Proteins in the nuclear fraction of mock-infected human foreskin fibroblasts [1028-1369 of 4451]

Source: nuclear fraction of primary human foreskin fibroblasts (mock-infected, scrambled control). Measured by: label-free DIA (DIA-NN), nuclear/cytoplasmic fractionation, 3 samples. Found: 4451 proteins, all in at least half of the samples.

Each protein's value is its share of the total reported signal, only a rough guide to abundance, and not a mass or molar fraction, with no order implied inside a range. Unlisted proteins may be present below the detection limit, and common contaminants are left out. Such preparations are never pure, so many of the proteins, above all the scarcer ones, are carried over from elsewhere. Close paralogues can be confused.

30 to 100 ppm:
gene	name
ABCC1	Multidrug resistance-associated protein 1
ABT1	Activator of basal transcription 1
ACTN2	Alpha-actinin-2
ACTR1B/ACTR1A	Beta-centractin
AKAP8	A-kinase anchor protein 8
AKR1E2	1,5-anhydro-D-fructose reductase
ALPL	Alkaline phosphatase, tissue-nonspecific isozyme
ANAPC16	Anaphase-promoting complex subunit 16
AP1B1	AP-1 complex subunit beta-1
AP1G1	AP-1 complex subunit gamma-1
APRT	Adenine phosphoribosyltransferase
AQR	RNA helicase aquarius
ARHGDIA	Rho GDP-dissociation inhibitor 1
ARID5B	AT-rich interactive domain-containing protein 5B
ARMC8	Armadillo repeat-containing protein 8
ARMCX2	Armadillo repeat-containing X-linked protein 2
ARMCX3	Armadillo repeat-containing X-linked protein 3
ASH2L	Set1/Ash2 histone methyltransferase complex subunit ASH2
ATP2B4	Plasma membrane calcium-transporting ATPase 4
ATP2C1	Calcium-transporting ATPase type 2C member 1
ATP6V1D	V-type proton ATPase subunit D
ATP6V1F	V-type proton ATPase subunit F
BACC1	BPTF-associated chromatin complex component 1
BANF1	Barrier-to-autointegration factor
BLMH	Bleomycin hydrolase
BPTF	Nucleosome-remodeling factor subunit BPTF
BUD31	Protein BUD31 homolog
C1D	Nuclear nucleic acid-binding protein C1D
CALU	Calumenin
CBLL1	E3 ubiquitin-protein ligase Hakai
CBX3	Chromobox protein homolog 3
CCDC59	Thyroid transcription factor 1-associated protein 26
CCNY	Cyclin-Y
CCT2	T-complex protein 1 subunit beta
CCT5	T-complex protein 1 subunit epsilon
CCT6A	T-complex protein 1 subunit zeta
CCT7	T-complex protein 1 subunit eta
CD109	CD109 antigen
CD2BP2	CD2 antigen cytoplasmic tail-binding protein 2
CDC27	Cell division cycle protein 27 homolog
CDC73	Parafibromin
CHMP2A	Charged multivesicular body protein 2a
CHP1	Calcineurin B homologous protein 1
CHPF2	Chondroitin sulfate glucuronyltransferase
CLCN7	H(+)/Cl(-) exchange transporter 7
CNN1	Calponin-1
COL16A1	Collagen alpha-1(XVI) chain
COL5A1	Collagen alpha-1(V) chain
COX20	Cytochrome c oxidase assembly protein COX20, mitochondrial
COX5A	Cytochrome c oxidase subunit 5A, mitochondrial
COX5B	Cytochrome c oxidase subunit 5B, mitochondrial
CPM	Carboxypeptidase M
CRNKL1	Crooked neck-like protein 1
CROCC	Rootletin
CRTAP	Cartilage-associated protein
CSDE1	Cold shock domain-containing protein E1
CSNK2A1	Casein kinase II subunit alpha
CSNK2B	Casein kinase II subunit beta
CSTF2T	Cleavage stimulation factor subunit 2 tau variant
CTBP1	C-terminal-binding protein 1
CTNNA1	Catenin alpha-1
CTNNB1	Catenin beta-1
CTNND1	Catenin delta-1
CUL4A	Cullin-4A
CUL4B	Cullin-4B
CWC15	Spliceosome-associated protein CWC15 homolog
CWC22	Pre-mRNA-splicing factor CWC22 homolog
CXXC1	CXXC-type zinc finger protein 1
DDX10	Probable ATP-dependent RNA helicase DDX10
DDX46	Probable ATP-dependent RNA helicase DDX46
DDX51	ATP-dependent RNA helicase DDX51
DDX6	Probable ATP-dependent RNA helicase DDX6
DHCR24	Delta(24)-sterol reductase
DHRS7B	Dehydrogenase/reductase SDR family member 7B
DHX38	Pre-mRNA-splicing factor ATP-dependent RNA helicase PRP16
DHX8	ATP-dependent RNA helicase DHX8
DLD	Dihydrolipoyl dehydrogenase, mitochondrial
DLG1	Disks large homolog 1
DMAP1	DNA methyltransferase 1-associated protein 1
DNAJA1	DnaJ homolog subfamily A member 1
DNAJA2	DnaJ homolog subfamily A member 2
DST	Dystonin
DYNLL1	Dynein light chain 1, cytoplasmic
EEF1D	Elongation factor 1-delta
EFR3A	Protein EFR3 homolog A
EHMT1	Histone-lysine N-methyltransferase EHMT1
EIF3B	Eukaryotic translation initiation factor 3 subunit B
EIF3CL/EIF3C	Eukaryotic translation initiation factor 3 subunit C-like protein
EIF3D	Eukaryotic translation initiation factor 3 subunit D
EIF3F	Eukaryotic translation initiation factor 3 subunit F
EIF3G	Eukaryotic translation initiation factor 3 subunit G
EIF3H	Eukaryotic translation initiation factor 3 subunit H
EIF3L	Eukaryotic translation initiation factor 3 subunit L
EIF4B	Eukaryotic translation initiation factor 4B
ELP3	Elongator complex protein 3
ENO1	Alpha-enolase
ENY2	Transcription and mRNA export factor ENY2
EP400	E1A-binding protein p400
EPRS1	Bifunctional glutamate/proline--tRNA ligase
ETV6	Transcription factor ETV6
EWSR1	RNA-binding protein EWS
EXOSC1	Exosome complex component CSL4
FABP3	Fatty acid-binding protein, heart
FAHD2A	Oxaloacetate tautomerase FAHD2A, mitochondrial
FAM120A	Constitutive coactivator of PPAR-gamma-like protein 1
FAM20B	Glycosaminoglycan xylosylkinase
FASN	Fatty acid synthase
FCF1	rRNA-processing protein FCF1 homolog
FKBP8	Peptidyl-prolyl cis-trans isomerase FKBP8
FRMD6	FERM domain-containing protein 6
FTH1	Ferritin heavy chain
FUBP1	Far upstream element-binding protein 1
FUT8	Alpha-(1,6)-fucosyltransferase
GBP1	Guanylate-binding protein 1
GLE1	mRNA export factor GLE1
GLG1	Golgi apparatus protein 1
GPATCH8	G patch domain-containing protein 8
GSN	Gelsolin
GSTP1	Glutathione S-transferase P
HACD2	Very-long-chain (3R)-3-hydroxyacyl-CoA dehydratase 2
HM13	Signal peptide peptidase
HMGN1	Non-histone chromosomal protein HMG-14
HSPG2	Basement membrane-specific heparan sulfate proteoglycan core protein
HYCC1	Hyccin
IARS1	Isoleucine--tRNA ligase, cytoplasmic
INTS1	Integrator complex subunit 1
INTS11	Integrator complex subunit 11
INTS12	Integrator complex subunit 12
INTS13	Integrator complex subunit 13
INTS4	Integrator complex subunit 4
INTS6	Integrator complex subunit 6
IPO5	Importin-5
ITGA5	Integrin alpha-5
ITPR3	Inositol 1,4,5-trisphosphate-gated calcium channel ITPR3
ITPRID2	Protein ITPRID2
KCTD12	BTB/POZ domain-containing protein KCTD12
KIDINS220	Kinase D-interacting substrate of 220 kDa
KIF20B	Kinesin-like protein KIF20B
KPNA3/KPNA4	Importin subunit alpha-4
KPNA6	Importin subunit alpha-7
KTN1	Kinectin
LAMTOR4	Ragulator complex protein LAMTOR4
LASP1	LIM and SH3 domain protein 1
LDHB	L-lactate dehydrogenase B chain
LEO1	RNA polymerase-associated protein LEO1
LMO7	LIM domain only protein 7
LOX	Protein-lysine 6-oxidase
LRPPRC	Leucine-rich PPR motif-containing protein, mitochondrial
LRRFIP2	Leucine-rich repeat flightless-interacting protein 2
LSM4	U6 snRNA-associated Sm-like protein LSm4
LYN	Tyrosine-protein kinase Lyn
MAD2L1	Mitotic spindle assembly checkpoint protein MAD2A
MAP1B	Microtubule-associated protein 1B
MAVS	Mitochondrial antiviral-signaling protein
MCM3AP	Germinal-center associated nuclear protein
MEAF6	Chromatin modification-related protein MEAF6
MED14	Mediator of RNA polymerase II transcription subunit 14
MED16	Mediator of RNA polymerase II transcription subunit 16
MED17	Mediator of RNA polymerase II transcription subunit 17
MED20	Mediator of RNA polymerase II transcription subunit 20
MED24	Mediator of RNA polymerase II transcription subunit 24
MED25	Mediator of RNA polymerase II transcription subunit 25
MED4	Mediator of RNA polymerase II transcription subunit 4
MEN1	Menin
MEPCE	7SK snRNA methylphosphate capping enzyme
MFSD10	Major facilitator superfamily domain-containing protein 10
MICOS13	MICOS complex subunit MIC13
MID1	E3 ubiquitin-protein ligase Midline-1
MKI67	Proliferation marker protein Ki-67
MRGPRF	Mas-related G-protein coupled receptor member F
MTA3	Metastasis-associated protein MTA3
MTX1	Metaxin-1
MYO18A	Unconventional myosin-XVIIIa
NCOA6	Nuclear receptor coactivator 6
NCSTN	Nicastrin
NDUFA13	NADH dehydrogenase [ubiquinone] 1 alpha subcomplex subunit 13
NDUFA8	NADH dehydrogenase [ubiquinone] 1 alpha subcomplex subunit 8
NDUFB4	NADH dehydrogenase [ubiquinone] 1 beta subcomplex subunit 4
NDUFB9	NADH dehydrogenase [ubiquinone] 1 beta subcomplex subunit 9
NDUFS1	NADH-ubiquinone oxidoreductase 75 kDa subunit, mitochondrial
NDUFS2	NADH dehydrogenase [ubiquinone] iron-sulfur protein 2, mitochondrial
NDUFS3	NADH dehydrogenase [ubiquinone] iron-sulfur protein 3, mitochondrial
NEBL	Nebulette
NEFM	Neurofilament medium polypeptide
NEGR1	Neuronal growth regulator 1
NEPRO	Nucleolus and neural progenitor protein
NLE1	Notchless protein homolog 1
NNT	NAD(P) transhydrogenase, mitochondrial
NOM1	Nucleolar MIF4G domain-containing protein 1
NOP9	Nucleolar protein 9
NOTCH3	Neurogenic locus notch homolog protein 3
NPC1	NPC intracellular cholesterol transporter 1
NVL	Nuclear valosin-containing protein-like
OCIAD1	OCIA domain-containing protein 1
OGDH	2-oxoglutarate dehydrogenase complex component E1
OGT	UDP-N-acetylglucosamine--peptide N-acetylglucosaminyltransferase 110 kDa subunit
OR2T1	Olfactory receptor 2T1
OSBPL3	Oxysterol-binding protein-related protein 3
P3H1	Prolyl 3-hydroxylase 1
P4HA1	Prolyl 4-hydroxylase subunit alpha-1
PABPC1	Polyadenylate-binding protein 1
PARP1	Poly [ADP-ribose] polymerase 1
PBRM1	Protein polybromo-1
PDIA6	Protein disulfide-isomerase A6
PDLIM7	PDZ and LIM domain protein 7
PDS5B	Sister chromatid cohesion protein PDS5 homolog B
PEX14	Peroxisomal membrane protein PEX14
PHF14	PHD finger protein 14
PHF2	Lysine-specific demethylase PHF2
PHIP	PH-interacting protein
PHKA2	Phosphorylase b kinase regulatory subunit alpha, liver isoform
PICALM	Phosphatidylinositol-binding clathrin assembly protein
PIP4P1	Type 1 phosphatidylinositol 4,5-bisphosphate 4-phosphatase
PLP2	Proteolipid protein 2
PLS3	Plastin-3
POGZ	Pogo transposable element with ZNF domain
POLR1A	DNA-directed RNA polymerase I subunit RPA1
POLR1C	DNA-directed RNA polymerases I and III subunit RPAC1
POLR1D	DNA-directed RNA polymerases I and III subunit RPAC2
POLR2I	DNA-directed RNA polymerase II subunit RPB9
POM121B/POM121C/POM121	Putative nuclear envelope pore membrane protein POM 121B
POM121C/POM121	Nuclear envelope pore membrane protein POM 121C
PPP1R10	Serine/threonine-protein phosphatase 1 regulatory subunit 10
PRDX3	Thioredoxin-dependent peroxide reductase, mitochondrial
PRDX5	Peroxiredoxin-5, mitochondrial
PRKAR2A	cAMP-dependent protein kinase type II-alpha regulatory subunit
PRP4K	Serine/threonine-protein kinase PRP4 homolog
PSMB9	Proteasome subunit beta type-9
PTBP3	Polypyrimidine tract-binding protein 3
PTK7	Inactive tyrosine-protein kinase 7
PURA	Transcriptional activator protein Pur-alpha
QARS1	Glutamine--tRNA ligase
RAB10	Ras-related protein Rab-10
RAB5C	Ras-related protein Rab-5C
RABL3	Rab-like protein 3
RAP2A/RAP2B/RAP2C	Ras-related protein Rap-2a
RAP2B	Ras-related protein Rap-2b
RAVER1	Ribonucleoprotein PTB-binding 1
RBM17	Splicing factor 45
RBM42	RNA-binding protein 42
RBM5	RNA-binding protein 5
RBM7	RNA-binding protein 7
RBMXL1	RNA binding motif protein, X-linked-like-1
RBX1	E3 ubiquitin-protein ligase RBX1
RER1	Protein RER1
REXO4	RNA exonuclease 4
RFC1	Replication factor C subunit 1
RGS19	Regulator of G-protein signaling 19
RHOT2	Mitochondrial Rho GTPase 2
RIF1	Telomere-associated protein RIF1
RIOX1	Ribosomal oxygenase 1
RP2	Protein XRP2
RPF1	Ribosome production factor 1
RPLP2	Large ribosomal subunit protein P2
RPRD2	Regulation of nuclear pre-mRNA domain-containing protein 2
RPS21	Small ribosomal subunit protein eS21
RRAS	Ras-related protein R-Ras
RSF1	Remodeling and spacing factor 1
SAP130	Histone deacetylase complex subunit SAP130
SCAF4	SR-related and CTD-associated factor 4
SCFD1	Sec1 family domain-containing protein 1
SEC61A1	Protein transport protein Sec61 subunit alpha isoform 1
SEPTIN9	Septin-9
SFXN3	Sideroflexin-3
SLC16A2	Monocarboxylate transporter 8
SLC25A11	Mitochondrial 2-oxoglutarate/malate carrier protein
SLC30A5	Proton-coupled zinc antiporter SLC30A5
SLC35F6	Solute carrier family 35 member F6
SLC38A2	Sodium-coupled neutral amino acid symporter 2
SMN1	Survival motor neuron protein
SMNDC1	Survival of motor neuron-related-splicing factor 30
SMPD4	Sphingomyelin phosphodiesterase 4
SNAP23	Synaptosomal-associated protein 23
SND1	Staphylococcal nuclease domain-containing protein 1
SNRNP35	U11/U12 small nuclear ribonucleoprotein 35 kDa protein
SNRPC	U1 small nuclear ribonucleoprotein C
SNX9	Sorting nexin-9
SP100	Nuclear autoantigen Sp-100
SPEN	Msx2-interacting protein
SPTY2D1	Protein SPT2 homolog
SRFBP1	Serum response factor-binding protein 1
SRP14	Signal recognition particle 14 kDa protein
SRSF4	Serine/arginine-rich splicing factor 4
SSR3	Translocon-associated protein subunit gamma
STAG1	Cohesin subunit SA-1
STAG2	Cohesin subunit SA-2
STIP1	Stress-induced-phosphoprotein 1
STT3A	Dolichyl-diphosphooligosaccharide--protein glycosyltransferase subunit STT3A
SUB1	Activated RNA polymerase II transcriptional coactivator p15
SUMO2	Small ubiquitin-related modifier 2
TAPBP	Tapasin
TCP1	T-complex protein 1 subunit alpha
TFIP11	Tuftelin-interacting protein 11
TFRC	Transferrin receptor protein 1
TGM2	Protein-glutamine gamma-glutamyltransferase 2
THOC3	THO complex subunit 3
THOC5	THO complex subunit 5
THOC7	THO complex subunit 7
TIAL1	Nucleolysin TIAR
TJP1	Tight junction protein 1
TM9SF3	Transmembrane 9 superfamily member 3
TMED2	Transmembrane emp24 domain-containing protein 2
TMED7	Transmembrane emp24 domain-containing protein 7
TMEM11	Transmembrane protein 11, mitochondrial
TMEM119	Transmembrane protein 119
TMEM209	Transmembrane protein 209
TMEM33	Transmembrane protein 33
TMEM63A	Mechanosensitive cation channel TMEM63A
TNPO1	Transportin-1
TPI1	Triosephosphate isomerase
TRPC1	Short transient receptor potential channel 1
TRPM4	Transient receptor potential cation channel subfamily M member 4
TTC7B	Tetratricopeptide repeat protein 7B
TUBB4A/TUBB/TUBB4B/…	Tubulin beta-4A chain
TUBB6	Tubulin beta-6 chain
TUFM	Elongation factor Tu, mitochondrial
TWF1	Twinfilin-1
TXNL1	Thioredoxin-like protein 1
URB1	Nucleolar pre-ribosomal-associated protein 1
URB2	Unhealthy ribosome biogenesis protein 2 homolog
UTP11	Probable U3 small nucleolar RNA-associated protein 11
UTP25	U3 small nucleolar RNA-associated protein 25 homolog
VIRMA	Protein virilizer homolog
VPS72	Vacuolar protein sorting-associated protein 72 homolog
VTA1	Vacuolar protein sorting-associated protein VTA1 homolog
WDR26	WD repeat-containing protein 26
WDR5	WD repeat-containing protein 5
WDR55	WD repeat-containing protein 55
WDR82	WD repeat-containing protein 82
WTAP	Pre-mRNA-splicing regulator WTAP
XAB2	Pre-mRNA-splicing factor SYF1
XPO1	Exportin-1
XRCC1	DNA repair protein XRCC1
YWHAB	14-3-3 protein beta/alpha
YWHAG	14-3-3 protein gamma
YWHAH	14-3-3 protein eta
ZBTB38	Zinc finger and BTB domain-containing protein 38
ZBTB45	Zinc finger and BTB domain-containing protein 45
ZMYM4	Zinc finger MYM-type protein 4
ZNF346	Zinc finger protein 346
ZNF592	Zinc finger protein 592
ZNF800	Zinc finger protein 800